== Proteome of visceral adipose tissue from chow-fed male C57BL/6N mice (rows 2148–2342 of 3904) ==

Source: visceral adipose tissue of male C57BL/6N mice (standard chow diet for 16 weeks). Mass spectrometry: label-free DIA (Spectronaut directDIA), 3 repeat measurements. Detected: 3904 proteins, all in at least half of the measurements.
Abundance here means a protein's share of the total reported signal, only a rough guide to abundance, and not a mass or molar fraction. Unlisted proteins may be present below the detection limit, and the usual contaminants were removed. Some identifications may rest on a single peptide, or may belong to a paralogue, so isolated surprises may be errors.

* Brca2 Breast cancer type 2 susceptibility protein homolog | 28 ppm
* Khk Ketohexokinase | 28 ppm
* Limch1 LIM and calponin homology domains-containing protein 1 | 28 ppm
* Ear1 Eosinophil cationic protein 1 | 28 ppm
* Stmn1 Stathmin | 28 ppm
* Uchl3 Ubiquitin carboxyl-terminal hydrolase isozyme L3 | 28 ppm
* Agrn Agrin | 28 ppm
* Sec23b Protein transport protein Sec23B | 28 ppm
* Rpl15 Large ribosomal subunit protein eL15 | 28 ppm
* Vps26b Vacuolar protein sorting-associated protein 26B | 28 ppm
* Tor1aip2 Torsin-1A-interacting protein 2 | 28 ppm
* Adam10 Disintegrin and metalloproteinase domain-containing protein 10 | 28 ppm
* Gorasp2 Golgi reassembly-stacking protein 2 | 28 ppm
* Masp1 Mannan-binding lectin serine protease 1 | 28 ppm
* Cuedc1 CUE domain-containing protein 1 | 28 ppm, detected in 2 of 3
* Paox Peroxisomal N(1)-acetyl-spermine/spermidine oxidase | 28 ppm
* Rbms3 RNA-binding motif, single-stranded-interacting protein 3 | 28 ppm
* Bche Cholinesterase | 28 ppm
* Epb41 Protein 4.1 | 28 ppm
* Gp1ba Platelet glycoprotein Ib alpha chain | 28 ppm
* Cmc4 Cx9C motif-containing protein 4 | 28 ppm
* Itgav Integrin alpha-V | 28 ppm
* Cmc2 COX assembly mitochondrial protein 2 homolog | 28 ppm
* Crocc Rootletin | 27 ppm
* Gpat3 Glycerol-3-phosphate acyltransferase 3 | 27 ppm
* Sdsl Serine dehydratase-like | 27 ppm
* Map2k4 Dual specificity mitogen-activated protein kinase kinase 4 | 27 ppm, detected in 2 of 3
* C8a Complement component C8 alpha chain | 27 ppm
* Psmb9 Proteasome subunit beta type-9 | 27 ppm
* Eng Endoglin | 27 ppm
* Tom1l2 TOM1-like protein 2 | 27 ppm
* Mix23 Protein MIX23 | 27 ppm
* Ehd4 EH domain-containing protein 4 | 27 ppm
* Psme2 Proteasome activator complex subunit 2 | 27 ppm
* Yes1 Tyrosine-protein kinase Yes | 27 ppm
* Tpd52 Tumor protein D52 | 27 ppm
* Coq9 Ubiquinone biosynthesis protein COQ9, mitochondrial | 27 ppm
* Fnbp1 Formin-binding protein 1 | 27 ppm
* Pecam1 Platelet endothelial cell adhesion molecule | 27 ppm
* Pdcd5 Programmed cell death protein 5 | 27 ppm
* Uba3 NEDD8-activating enzyme E1 catalytic subunit | 27 ppm
* Mecr Enoyl-[acyl-carrier-protein] reductase, mitochondrial | 27 ppm
* Uchl1 Ubiquitin carboxyl-terminal hydrolase isozyme L1 | 27 ppm
* Tom1l1 TOM1-like protein 1 | 27 ppm
* Gpihbp1 Glycosylphosphatidylinositol-anchored high density lipoprotein-binding protein 1 | 27 ppm
* Sec23ip SEC23-interacting protein | 27 ppm
* Pik3r1 Phosphatidylinositol 3-kinase regulatory subunit alpha | 27 ppm
* Aqp7 Aquaporin-7 | 27 ppm
* Skt Sickle tail protein | 27 ppm
* Cpsf7 Cleavage and polyadenylation specificity factor subunit 7 | 27 ppm
* Pycr2 Pyrroline-5-carboxylate reductase 2 | 27 ppm
* Thrsp Thyroid hormone-inducible hepatic protein | 27 ppm
* Scrib Protein scribble homolog | 27 ppm
* Anks1a Ankyrin repeat and SAM domain-containing protein 1A | 27 ppm
* Tekt2 Tektin-2 | 27 ppm
* Atp5po ATP synthase peripheral stalk subunit OSCP, mitochondrial | 27 ppm
* Nefm Neurofilament medium polypeptide | 27 ppm
* Etf1 Eukaryotic peptide chain release factor subunit 1 | 27 ppm
* Papss2 Bifunctional 3'-phosphoadenosine 5'-phosphosulfate synthase 2 | 27 ppm
* Tulp3 Tubby-related protein 3 | 27 ppm
* Tacc2 Transforming acidic coiled-coil-containing protein 2 | 27 ppm
* Shtn1 Shootin-1 | 27 ppm
* H1-1 Histone H1.1 | 27 ppm
* Rheb GTP-binding protein Rheb | 27 ppm
* Pbld2 Phenazine biosynthesis-like domain-containing protein 2 | 27 ppm
* Mob4 MOB-like protein phocein | 27 ppm
* Pak1 Serine/threonine-protein kinase PAK 1 | 27 ppm
* P18524 Ig heavy chain V region RF | 27 ppm, detected in 2 of 3
* Glrx Glutaredoxin-1 | 27 ppm
* Camk1 Calcium/calmodulin-dependent protein kinase type 1 | 27 ppm
* Fkbp10 Peptidyl-prolyl cis-trans isomerase FKBP10 | 27 ppm
* Ensa Alpha-endosulfine | 27 ppm
* Entpd1 Ectonucleoside triphosphate diphosphohydrolase 1 | 27 ppm
* Rps24 Small ribosomal subunit protein eS24 | 27 ppm
* Mrpl49 Large ribosomal subunit protein mL49 | 27 ppm
* Crym Ketimine reductase mu-crystallin | 27 ppm
* Mrps22 Small ribosomal subunit protein mS22 | 27 ppm
* Tab1 TGF-beta-activated kinase 1 and MAP3K7-binding protein 1 | 27 ppm
* Ptgfrn Prostaglandin F2 receptor negative regulator | 27 ppm
* Srrm1 Serine/arginine repetitive matrix protein 1 | 26 ppm
* Vti1b Vesicle transport through interaction with t-SNAREs homolog 1B | 26 ppm
* Echdc2 Enoyl-CoA hydratase domain-containing protein 2, mitochondrial | 26 ppm
* Adss2 Adenylosuccinate synthetase isozyme 2 | 26 ppm
* C1ra Complement C1r-A subcomponent | 26 ppm
* Myef2 Myelin expression factor 2 | 26 ppm
* Fdps Farnesyl pyrophosphate synthase | 26 ppm
* Gmds GDP-mannose 4,6 dehydratase | 26 ppm
* Ptk7 Inactive tyrosine-protein kinase 7 | 26 ppm
* Eef2k Eukaryotic elongation factor 2 kinase | 26 ppm
* Sqstm1 Sequestosome-1 | 26 ppm
* Rpl13a Large ribosomal subunit protein uL13 | 26 ppm
* Usp39 Ubiquitin carboxyl-terminal hydrolase 39 | 26 ppm
* Setd3 Actin-histidine N-methyltransferase | 26 ppm
* Thyn1 Thymocyte nuclear protein 1 | 26 ppm
* Smarce1 SWI/SNF-related matrix-associated actin-dependent regulator of chromatin subfamily E member 1 | 26 ppm
* Epdr1 Mammalian ependymin-related protein 1 | 26 ppm
* Eif3b Eukaryotic translation initiation factor 3 subunit B | 26 ppm
* Rab22a Ras-related protein Rab-22A | 26 ppm
* Iba57 Iron-sulfur cluster assembly factor IBA57, mitochondrial | 26 ppm
* Ggt5 Glutathione hydrolase 5 proenzyme | 26 ppm
* Cmas N-acylneuraminate cytidylyltransferase | 26 ppm
* Myof Myoferlin | 26 ppm
* Tsc22d4 TSC22 domain family protein 4 | 26 ppm
* Actn2 Alpha-actinin-2 | 26 ppm
* Opa1 Dynamin-like GTPase OPA1, mitochondrial | 26 ppm
* Ilkap Integrin-linked kinase-associated serine/threonine phosphatase 2C | 26 ppm
* Tia1 Cytotoxic granule associated RNA binding protein TIA1 | 26 ppm
* Brk1 Protein BRICK1 | 26 ppm
* Ube2z Ubiquitin-conjugating enzyme E2 Z | 26 ppm
* Bckdhb 2-oxoisovalerate dehydrogenase subunit beta, mitochondrial | 26 ppm
* Folh1 Glutamate carboxypeptidase 2 | 26 ppm
* Ccdc50 Coiled-coil domain-containing protein 50 | 26 ppm
* Atp9a Probable phospholipid-transporting ATPase IIA | 26 ppm
* Tpp2 Tripeptidyl-peptidase 2 | 26 ppm
* Mbl2 Mannose-binding protein C | 26 ppm
* Ppm1f Protein phosphatase 1F | 26 ppm
* Hmgn5 High mobility group nucleosome-binding domain-containing protein 5 | 26 ppm
* Erap1 Endoplasmic reticulum aminopeptidase 1 | 26 ppm
* Atl2 Atlastin-2 | 26 ppm
* Hnrnpul1 Heterogeneous nuclear ribonucleoprotein U-like protein 1 | 26 ppm
* Lpin1 Phosphatidate phosphatase LPIN1 | 26 ppm
* Mpp7 MAGUK p55 subfamily member 7 | 26 ppm
* Tor1aip1 Torsin-1A-interacting protein 1 | 26 ppm
* Psmd3 26S proteasome non-ATPase regulatory subunit 3 | 26 ppm
* Pitrm1 Presequence protease, mitochondrial | 26 ppm
* Dhx9 ATP-dependent RNA helicase A | 26 ppm
* Fhl2 Four and a half LIM domains protein 2 | 26 ppm
* Stab1 Stabilin-1 | 26 ppm
* Ube2h Ubiquitin-conjugating enzyme E2 H | 26 ppm
* Mmut Methylmalonyl-CoA mutase, mitochondrial | 26 ppm
* Niban2 Protein Niban 2 | 26 ppm
* Stat1 Signal transducer and activator of transcription 1 | 26 ppm
* Gvin1 Interferon-induced very large GTPase 1 | 26 ppm
* Agfg1 Arf-GAP domain and FG repeat-containing protein 1 | 26 ppm
* Eloc Elongin-C | 26 ppm
* Fkbp8 Peptidyl-prolyl cis-trans isomerase FKBP8 | 26 ppm
* Arpc2 Actin-related protein 2/3 complex subunit 2 | 26 ppm
* Phb2 Prohibitin-2 | 26 ppm
* Serpinf1 Pigment epithelium-derived factor | 26 ppm
* Ndufs4 NADH dehydrogenase [ubiquinone] iron-sulfur protein 4, mitochondrial | 25 ppm
* Deptor DEP domain-containing mTOR-interacting protein | 25 ppm, detected in 2 of 3
* Cox7c Cytochrome c oxidase subunit 7C, mitochondrial | 25 ppm
* Slc25a24 Mitochondrial adenyl nucleotide antiporter SLC25A24 | 25 ppm
* Rab23 Ras-related protein Rab-23 | 25 ppm
* Slc25a12 Electrogenic aspartate/glutamate antiporter SLC25A12, mitochondrial | 25 ppm
* Ces3a Carboxylesterase 3A | 25 ppm
* Frmpd1 FERM and PDZ domain-containing protein 1 | 25 ppm
* Tgfbi Transforming growth factor-beta-induced protein ig-h3 | 25 ppm
* Cdc42bpb Serine/threonine-protein kinase MRCK beta | 25 ppm
* Coq6 Ubiquinone biosynthesis monooxygenase COQ6, mitochondrial | 25 ppm
* Adgrf5 Adhesion G protein-coupled receptor F5 | 25 ppm
* Ppm1g Protein phosphatase 1G | 25 ppm
* Clec3b Tetranectin | 25 ppm
* Dync1h1 Cytoplasmic dynein 1 heavy chain 1 | 25 ppm
* Lnpep Leucyl-cystinyl aminopeptidase | 25 ppm
* Oxsm 3-oxoacyl-[acyl-carrier-protein] synthase, mitochondrial | 25 ppm
* Pcolce Procollagen C-endopeptidase enhancer 1 | 25 ppm
* Ptpn6 Tyrosine-protein phosphatase non-receptor type 6 | 25 ppm
* Aacs Acetoacetyl-CoA synthetase | 25 ppm
* Lsm2 U6 snRNA-associated Sm-like protein LSm2 | 25 ppm
* Rpap3 RNA polymerase II-associated protein 3 | 25 ppm
* Ppp1r9b Neurabin-2 | 25 ppm
* Ccdc43 Coiled-coil domain-containing protein 43 | 25 ppm
* Rab5b Ras-related protein Rab-5B | 25 ppm
* Tomm34 Mitochondrial import receptor subunit TOM34 | 25 ppm
* Banf1 Barrier-to-autointegration factor | 25 ppm
* Fmo1 Flavin-containing monooxygenase 1 | 25 ppm
* Tes Testin | 25 ppm
* Alg5 Dolichyl-phosphate beta-glucosyltransferase | 25 ppm
* Ifitm2 Interferon-induced transmembrane protein 2 | 25 ppm
* Slk STE20-like serine/threonine-protein kinase | 25 ppm
* Fbl rRNA 2'-O-methyltransferase fibrillarin | 25 ppm
* Gpkow G-patch domain and KOW motifs-containing protein | 25 ppm
* Hnrnph2 Heterogeneous nuclear ribonucleoprotein H2 | 25 ppm
* Rbm12 RNA-binding protein 12 | 25 ppm
* Acox3 Peroxisomal acyl-coenzyme A oxidase 3 | 25 ppm
* Tgfb1i1 Transforming growth factor beta-1-induced transcript 1 protein | 25 ppm
* Neu1 Sialidase-1 | 25 ppm, detected in 2 of 3
* Poldip2 Polymerase delta-interacting protein 2 | 25 ppm
* Smpdl3a Cyclic GMP-AMP phosphodiesterase SMPDL3A | 25 ppm
* Ces2a Pyrethroid hydrolase Ces2a | 25 ppm
* Ublcp1 Ubiquitin-like domain-containing CTD phosphatase 1 | 25 ppm
* Ank2 Ankyrin-2 | 25 ppm
* Cox17 Cytochrome c oxidase copper chaperone | 24 ppm
* Fam13a Protein FAM13A | 24 ppm
* Gstk1 Glutathione S-transferase kappa 1 | 24 ppm
* Ggh Gamma-glutamyl hydrolase | 24 ppm
* Rpl34 Large ribosomal subunit protein eL34 | 24 ppm
* Larp7 La-related protein 7 | 24 ppm
* Sec61b Protein transport protein Sec61 subunit beta | 24 ppm
* Pgm5 Phosphoglucomutase-like protein 5 | 24 ppm
* Golga3 Golgin subfamily A member 3 | 24 ppm
* Plod1 Procollagen-lysine,2-oxoglutarate 5-dioxygenase 1 | 24 ppm
* Shank3 SH3 and multiple ankyrin repeat domains protein 3 | 24 ppm
* Rcc2 Protein RCC2 | 24 ppm